GYS1 – Glycogen [starch] synthase, muscle, Homo sapiens (entries 1 to 291 of 875)

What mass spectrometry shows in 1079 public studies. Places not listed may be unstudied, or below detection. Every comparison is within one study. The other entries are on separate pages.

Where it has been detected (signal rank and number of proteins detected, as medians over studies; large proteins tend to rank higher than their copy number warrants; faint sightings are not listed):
- RCC4 cells: #65 of 6300 (1 study)
- anterior lens capsule: #160 of 5500 (1 study)
- retinal pigment epithelium: #290 of 7100 (1 study)
- left ventricle myocardium: #190 of 2700 (2 studies, 160 to 220)
- OVCAR-8 cells: #320 of 6000 (1 study)
- skeletal muscle: #210 of 2100 (17 studies, middle half 170 to 250)
- skeletal muscle fibers: #220 of 2200 (7 studies, 100 to 330)
- myoblasts (Homo sapiens with Zika virus): #270 of 3300 (1 study)
- left ventricle: #350 of 5000 (5 studies, 240 to 620)
- interventricular septum: #370 of 5400 (1 study)
- high-grade glioma: #340 of 4600 (1 study)
- Ewing sarcoma cells: #430 of 7300 (1 study)
- iPSC-derived cardiac cells: #420 of 6800 (1 study)
- heart left ventricle: #290 of 3100 (5 studies, 220 to 650)
- right ventricle myocardium: #280 of 2600 (1 study)
- UPMD2 cells: #340 of 3200 (1 study)
- bone marrow mesenchymal stem cells: #450 of 5500 (2 studies, 190 to 710)
- blood neutrophils: #380 of 3800 (9 studies, middle half 330 to 500)
- type 2 skeletal muscle fibers: #270 of 1900 (1 study)
- soleus muscle: #430 of 4700 (2 studies, 220 to 640)
- neutrophils: #350 of 3100 (4 studies, 230 to 430)
- type 1 skeletal muscle fibers: #290 of 1900 (1 study)
- cardiac organoids: #500 of 5200 (2 studies, 310 to 680)
- cultured adipocytes: #540 of 6000 (1 study)
- adipocytes: #440 of 3700 (2 studies, 250 to 630)
- right atrium: #540 of 5200 (2 studies, 480 to 600)
- myoblasts: #390 of 2700 (2 studies, 280 to 490)
- left atrium: #550 of 5300 (1 study)
- muscle-tendon tissue: #420 of 3000 (1 study)
- bronchial epithelial cells (Homo sapiens with Severe acute respiratory syndrome-related coronavirus): #600 of 5400 (1 study)
- low-density neutrophils: #480 of 3200 (1 study)
- heart: #430 of 2400 (6 studies, 270 to 500)
- bronchial epithelial cells (Homo sapiens with Severe acute respiratory syndrome coronavirus 2): #660 of 5400 (1 study)
- sputum: #470 of 2600 (1 study)
- H226 cells: #530 of 3100 (1 study)
- myocardium: #500 of 2800 (1 study)
- MEL202 R625G-DEG cells: #860 of 7900 (1 study)
- organotypic epidermis: #800 of 6700 (1 study)
- GP2d cells: #790 of 6200 (1 study)
- choroid plexus organoids: #800 of 6300 (1 study)
- occipital artery: #680 of 4200 (1 study)
- brain organoids (Homo sapiens with Oropouche virus): #780 of 5200 (1 study)
- MRC-5 cells (Homo sapiens with Simian adenovirus Y25 with Severe acute respiratory syndrome coronavirus 2): #820 of 5900 (1 study)
- decidua: #470 of 1900 (1 study)
- UPMM2 cells: #610 of 3000 (1 study)
- placenta barrier model: #940 of 7000 (1 study)
- osteosarcoma cells: #950 of 7100 (1 study)
- BJ fibroblasts: #570 of 2500 (1 study)
- SW1990 cells: #970 of 7000 (1 study)
- D283 Med cells: #1200 of 9600 (1 study)
- NCI-H1568 cells: #1000 of 7200 (1 study)
- granulosa cells: #770 of 4000 (4 studies, 500 to 1100)
- HBEC3-KT cells: #840 of 4600 (1 study)
- NALM-6 cells: #1100 of 8100 (1 study)
- right atrial appendage: #780 of 3900 (1 study)
- tonsil: #880 of 5000 (1 study)
- osteoblasts: #1100 of 7100 (1 study)
- kidney tubular epithelial cells: #1300 of 9200 (1 study)
- NCI-H929 cells: #1200 of 8500 (1 study)
- hESC-derived organoids: #1100 of 7200 (1 study)
- giant cell tumor of bone cells: #1100 of 7000 (1 study)
- cardiac microtissue: #760 of 3300 (1 study)
- iPSC-derived endothelial cells: #1100 of 6700 (1 study)
- bronchoalveolar lavage fluid: #910 of 4600 (1 study)
- bone marrow mesenchymal progenitor cells: #790 of 3500 (1 study)
- UPMM3 cells: #760 of 3200 (1 study)
- 92-1 cells: #740 of 2900 (1 study)
- LM3 cells: #990 of 5300 (1 study)
- hepatic progenitor cells: #800 of 3400 (1 study)
- blood outgrowth endothelial cells: #1300 of 8300 (1 study)
- bone marrow-derived mesenchymal stromal cells: #350 of 650 (1 study)
- iPSC-derived retinal pigment epithelium: #1200 of 7600 (1 study)
- CD34+ hematopoietic stem/progenitor cells: #1200 of 7000 (1 study)
- liver endothelial cells: #1300 of 8400 (1 study)
- cultured cancer cells: #1300 of 8300 (1 study)
- ES-2 cells: #980 of 4800 (1 study)
- IGROV1 cells: #1000 of 5200 (1 study)
- KURAMOCHI cells: #1000 of 5100 (1 study)
- LS180 cells: #1500 of 11000 (1 study)
- ME-1 cells: #1100 of 5800 (1 study)
- BT-549 cells: #1200 of 7000 (3 studies, 1100 to 1800)
- lung endothelial cells: #1300 of 8500 (1 study)
- GSC456 glioblastoma stem cells: #1200 of 7000 (1 study)
- NCI-H838 cells: #820 of 3100 (1 study)
- iris: #770 of 2800 (1 study)
- BxPC-3 cells: #860 of 3400 (2 studies)
- ARPE-19 cells: #1200 of 6600 (2 studies, 790 to 1600)
- cortical organoids: #1000 of 4900 (4 studies, 840 to 3100)
- saliva: #420 of 770 (1 study)
- brain endothelial cells: #1400 of 8500 (1 study)
- OPM-2 cells: #1400 of 8100 (1 study)
- SaOS-2 cells: #1100 of 5400 (2 studies, 370 to 1900)
- aortic endothelial cells: #1400 of 8600 (1 study)
- iPSC-derived cardiomyocytes: #1000 of 4600 (8 studies, middle half 800 to 1500)
- intestinal epithelial cell monolayers: #1100 of 5500 (1 study)
- TIG-3 cells: #1300 of 6700 (1 study)
- OVSAHO cells: #1100 of 5000 (1 study)
- bone marrow mesenchymal stromal cells: #1100 of 4800 (2 studies, 1000 to 1200)
- iPSC-derived neuronal cells: #1400 of 7600 (1 study)
- glioblastoma cells: #1300 of 6400 (5 studies, 920 to 2100)
- synovial fibroblasts: #1200 of 6000 (1 study)
- Mono-Mac-6 cells: #1200 of 6000 (1 study)
- kidney endothelial cells: #1500 of 8500 (1 study)
- QBI-293 cells: #1300 of 7000 (1 study)
- SK-MEL-28 cells: #1700 of 11000 (1 study)
- nasal secretions: #610 of 1400 (1 study)
- skull: #1100 of 4200 (2 studies, 930 to 1200)
- saliva (microbial community with Homo sapiens): #550 of 1100 (1 study)
- pelvis bone marrow: #1200 of 5500 (1 study)
- temporal artery: #1100 of 4200 (1 study)
- cultured breast cell line: #1400 of 6900 (1 study)
- Flp-In 293 cells: #1500 of 7700 (1 study)
- ovarian carcinoma: #1100 of 4400 (1 study)
- NIH:OVCAR-3 cells: #1200 of 4900 (1 study)
- kidney tubules: #1200 of 5000 (1 study)
- ovarian clear cell carcinoma cells: #1300 of 6100 (1 study)
- PSN1 cells: #1600 of 8900 (1 study)
- HepaRG cells: #800 of 2200 (3 studies, 460 to 1300)
- low-grade serous ovarian cancer cells: #1000 of 3400 (1 study)
- stem cell-derived cardiomyocyte aggregates: #1100 of 4000 (1 study)
- adipose-derived stem cells: #950 of 3100 (1 study)
- RT-112 cells: #870 of 2600 (1 study)
- ML-2 cells: #1300 of 5800 (1 study)
- H4 cells: #1200 of 5100 (1 study)
- skull bone marrow: #1100 of 4300 (1 study)
- 1BR3-hTERT cells: #1500 of 7400 (1 study)
- trophoblast stem cells: #1300 of 5200 (2 studies, 1100 to 1400)
- HK-2 cells (Homo sapiens with Severe acute respiratory syndrome coronavirus 2): #1200 of 4300 (1 study)
- cerebral organoids: #1300 of 5700 (8 studies, middle half 1100 to 1800)
- trophectoderm stem cells: #970 of 3000 (1 study)
- bronchial epithelial cells: #1200 of 4600 (2 studies, 690 to 1700)
- monocytes (Homo sapiens with Zika virus): #950 of 2800 (1 study)
- HUVEC: #1400 of 6500 (5 studies, 1200 to 2400)
- peripheral blood AML blasts: #1300 of 5500 (1 study)
- mesangial cells: #1500 of 6800 (1 study)
- urothelial cells (Homo sapiens with BK polyomavirus): #1500 of 7500 (1 study)
- myotubes: #900 of 2500 (3 studies, 490 to 1600)
- cancer-associated fibroblasts: #1500 of 6700 (2 studies, 740 to 2200)
- pelvis: #1300 of 5400 (1 study)
- cervical squamous cell carcinoma cells: #1400 of 6300 (1 study)
- iPSC-derived neural cells: #1600 of 8300 (1 study)
- cardiac endothelial cells: #1700 of 8400 (1 study)
- OCI-AML5 cells: #1400 of 5900 (1 study)
- UT-7 cells: #1400 of 5900 (1 study)
- urothelial cells: #1600 of 7500 (1 study)
- HEK293A cells: #1200 of 4400 (1 study)
- MV4-11 cells: #1500 of 6700 (5 studies, 1100 to 2000)
- KG-1a cells: #1400 of 6000 (1 study)
- RS4;11 cells: #1400 of 5800 (1 study)
- RKO cells: #1400 of 5600 (8 studies, middle half 1100 to 1700)
- SIG-M5 cells: #1400 of 5800 (1 study)
- Ewing sarcoma xenograft tumors (Homo sapiens with Mus musculus): #1400 of 5600 (1 study)
- hTERT RPE-1 cells: #1600 of 7100 (3 studies, 1400 to 2000)
- OV81.2 cells: #1600 of 7200 (1 study)
- OCI-Ly1 cells: #1700 of 7900 (1 study)
- vertebra: #1400 of 5700 (1 study)
- SK-BR-3 cells: #1400 of 5600 (3 studies, 690 to 3600)
- olfactory bulb: #1000 of 3000 (2 studies, 750 to 1300)
- SCaBER cells: #1400 of 5400 (1 study)
- dental pulp stem cells: #1300 of 4400 (1 study)
- KM12C cells: #1600 of 6800 (1 study)
- THP-1 macrophages (Homo sapiens with Vaccinia virus): #1600 of 7200 (1 study)
- MM.1S cells: #1400 of 5600 (8 studies, middle half 1300 to 1800)
- HEK293 Flp-In cells: #1800 of 8400 (1 study)
- MM6 cells: #1500 of 5900 (1 study)
- OCI-AML3 cells: #1300 of 4300 (3 studies, 1100 to 1600)
- CaOV3 cells: #1400 of 5000 (1 study)
- brown adipocytes: #1100 of 3100 (1 study)
- myospheres: #970 of 2500 (1 study)
- articular chondrocytes: #1700 of 7200 (1 study)
- cardiac fibroblasts: #1100 of 3200 (2 studies, 880 to 1300)
- urothelial tumor cells: #1200 of 3700 (1 study)
- MCF7-TR cells: #1100 of 3100 (1 study)
- kidney organoids: #1200 of 3800 (2 studies, 450 to 2000)
- MelJuSo cells: #1400 of 5000 (2 studies, 1200 to 1600)
- PLB-985 cells: #1500 of 5900 (1 study)
- limbal epithelial stem cells: #1300 of 4100 (1 study)
- bladder cancer cell lines: #1400 of 4900 (1 study)
- dermal fibroblasts: #1500 of 5700 (8 studies, middle half 1300 to 1700)
- U937 cells: #1500 of 5800 (5 studies, 1400 to 2100)
- LP-1 cells: #1800 of 8100 (1 study)
- MNT-1 cells: #1500 of 5800 (2 studies, 1400 to 1700)
- SK-OV-3 cells: #1400 of 4900 (2 studies, 1000 to 1800)
- BLM cells: #1800 of 7700 (1 study)
- NCI-H1650 cells: #1200 of 3300 (1 study)
- iPSC-derived cardioids: #1400 of 4600 (1 study)
- HAP1 cells: #1700 of 7100 (11 studies, middle half 1500 to 2300)
- hepatic stellate cells: #1700 of 6400 (1 study)
- mesenchymal stem cells: #1400 of 4800 (4 studies, 880 to 1800)
- GAMG cells: #1700 of 7000 (2 studies, 1200 to 2300)
- vertebra bone marrow: #1500 of 5400 (1 study)
- SiHa cells (Homo sapiens with Human papillomavirus type 16): #1300 of 3900 (1 study)
- subcutaneous adipose tissue: #1300 of 3900 (3 studies, 980 to 2400)
- HCCLM3 cells: #1600 of 5800 (1 study)
- 22Rv1 cells: #1500 of 5200 (7 studies, 1200 to 2400)
- gingival crevicular fluid (Homo sapiens with microbial community): #1100 of 2500 (1 study)
- platelets: #1300 of 3500 (5 studies, 970 to 2200)
- A375 cells: #1700 of 6000 (13 studies, middle half 1500 to 1900)
- drain fluid: #830 of 1500 (1 study)
- MRC-5 cells: #1500 of 4700 (2 studies, 860 to 2100)
- epithelial cells: #1200 of 2900 (1 study)
- KG-1 cells: #1700 of 6000 (1 study)
- white matter: #1300 of 3600 (3 studies, 93 to 2200)
- blood platelets: #1200 of 3200 (3 studies, 1200 to 1700)
- cholangiocytes: #1900 of 7500 (1 study)
- A549-hACE2 cells: #1800 of 6700 (1 study)
- skin organoid epidermis: #1800 of 7100 (1 study)
- glioma stem cells: #1800 of 7000 (3 studies, 1800 to 3200)
- Calu-3 cells (Homo sapiens with Severe acute respiratory syndrome coronavirus 2): #1900 of 7400 (4 studies, 910 to 3000)
- enteroids: #1800 of 6300 (1 study)
- RC-K8 cells: #1900 of 7800 (1 study)
- MCF10A cells: #1800 of 6300 (7 studies, 790 to 2300)
- surgical drain fluid: #910 of 1700 (1 study)
- peripheral blood leukemia cells: #1700 of 5600 (3 studies, 1700 to 2000)
- A673 cells: #1700 of 5900 (2 studies, 1200 to 2200)
- epidermis of skin equivalent: #1300 of 3700 (1 study)
- MOLM-13 cells: #1700 of 5800 (3 studies, 1200 to 2100)
- OCI-AML2 cells: #1600 of 5200 (2 studies, 1200 to 2000)
- UMRC-2 cells: #1100 of 2400 (1 study)
- brain: #1600 of 5100 (3 studies, 1300 to 2600)
- EOL-1 cells: #1700 of 5900 (1 study)
- HEL92.1.7 cells: #1700 of 5800 (1 study)
- stratum corneum: #1300 of 3500 (1 study)
- A549-hACE2 cells (Homo sapiens with Severe acute respiratory syndrome coronavirus 2): #1800 of 6700 (1 study)
- astrocytes (Homo sapiens with Severe acute respiratory syndrome coronavirus 2): #1700 of 5600 (1 study)
- A2780 cells: #2000 of 7300 (3 studies, 800 to 2800)
- lentoid bodies: #2100 of 8700 (1 study)
- HPAC cells: #1800 of 6100 (1 study)
- telencephalic organoids: #1800 of 5900 (1 study)
- SUM159PT cells: #1700 of 5600 (5 studies, 820 to 2200)
- astrocytes: #1600 of 4800 (2 studies, 1500 to 1700)
- SD-1 cells: #1700 of 5700 (1 study)
- T-REx-293 cells: #1900 of 7100 (2 studies, 1700 to 2200)
- blood: #1400 of 3400 (1 study)
- OE19 cells: #1300 of 3200 (1 study)
- SET-2 cells: #1800 of 5900 (1 study)
- HT-29 cells: #2000 of 7100 (6 studies, 1400 to 2600)
- SEM cells: #2100 of 8100 (1 study)
- trophectoderm-like cells: #2200 of 8600 (1 study)
- skeletal muscle myotubes: #1400 of 3400 (2 studies, 930 to 1800)
- HFF-1 cells: #1700 of 5400 (3 studies, 1700 to 2600)
- LM2 cells: #2000 of 7400 (1 study)
- THP-1 cells: #1800 of 5900 (13 studies, middle half 1500 to 2500)
- HFFF2 cells: #1900 of 6700 (1 study)
- 1321N1 cells: #2400 of 11000 (1 study)
- HEK293T cells: #1800 of 5600 (40 studies, middle half 1500 to 2200)
- N/TERT keratinocytes: #1600 of 4700 (1 study)
- AML blasts: #1800 of 5800 (2 studies, 1700 to 1900)
- brainstem: #1500 of 4000 (1 study)
- jejunal enteroids: #1900 of 6700 (1 study)
- iPSC-derived myoblasts: #1800 of 5700 (1 study)
- Flp-In T-REx 293 cells: #2200 of 8300 (1 study)
- MIA PaCa-2 cells: #1800 of 6100 (9 studies, middle half 1700 to 2200)
- A375R cells: #1800 of 5600 (1 study)
- SNU-C5 cells (Homo sapiens with Escherichia coli): #2300 of 9100 (1 study)
- pancreatic cancer cells: #1900 of 6300 (3 studies, 1800 to 2100)
- MDA-MB-468 cells: #1800 of 5600 (5 studies, 1100 to 2100)
- iPSC-derived neurons: #2000 of 6900 (5 studies, 1700 to 2500)
- Kasumi-1 cells: #1600 of 4500 (3 studies, 1200 to 2300)
- tumor pericytes: #1800 of 5600 (1 study)
- A-498 cells: #2100 of 7400 (1 study)
- VCaP cells: #1900 of 6300 (2 studies, 1600 to 2200)
- astrocytes (Homo sapiens with Human immunodeficiency virus 1 with Severe acute respiratory syndrome coronavirus 2): #1800 of 5600 (1 study)
- metastatic pancreatic ductal adenocarcinoma tumor: #2000 of 7000 (1 study)
- iPSC-derived astrocytes: #2000 of 6800 (4 studies, 1200 to 3100)
- midbrain organoids: #1600 of 4400 (2 studies, 1500 to 1700)
- iPSC-derived midbrain progenitor cells: #2000 of 6700 (1 study)
- MCF7 and T47D cells: #2100 of 7400 (1 study)
- BT-474 cells: #1900 of 5800 (4 studies, 730 to 2100)
- pancreatic neuroendocrine neoplasm: #2000 of 7000 (1 study)
- A549 cells (Homo sapiens with Simian adenovirus Y25 with Severe acute respiratory syndrome coronavirus 2): #2000 of 6400 (1 study)
- LNCaP cells: #1900 of 6100 (6 studies, 1200 to 3000)
- THP-1 cells (Homo sapiens with Semliki Forest virus): #1700 of 4900 (1 study)
- SW480 cells: #2000 of 6900 (7 studies, 1400 to 4100)
- A549-ACE2 cells (Homo sapiens with Severe acute respiratory syndrome coronavirus 2): #1900 of 5700 (2 studies, 1500 to 2200)
- KM12SM cells: #2000 of 6700 (1 study)
- Purkinje cells: #1400 of 3400 (1 study)
- naive T cells: #1800 of 5400 (1 study)
- Huh7 cells (Homo sapiens with SARS coronavirus): #2000 of 6500 (1 study)
- HEK293 cells: #1900 of 6000 (42 studies, middle half 1400 to 2200)
- urothelial tumoroids: #1500 of 3800 (1 study)
- MDA-MB-231-LM2 cells: #1900 of 5600 (1 study)
- HFFF2 cells (Homo sapiens with Human betaherpesvirus 5): #2100 of 6800 (1 study)
- CA1 region of hippocampus: #1800 of 5300 (1 study)
- BT-20 cells: #1900 of 6000 (2 studies, 1800 to 2000)
- PL-21 cells: #1900 of 5700 (1 study)
- sperm: #1700 of 4500 (6 studies, 800 to 2600)
- hepatocytes: #1700 of 4500 (5 studies, 1200 to 2200)
- Jurkat cells: #2000 of 6500 (14 studies, middle half 1800 to 2300)
- SKM-1 cells: #1900 of 6000 (1 study)
- U1 cells (Homo sapiens with Human immunodeficiency virus 1): #2000 of 6400 (1 study)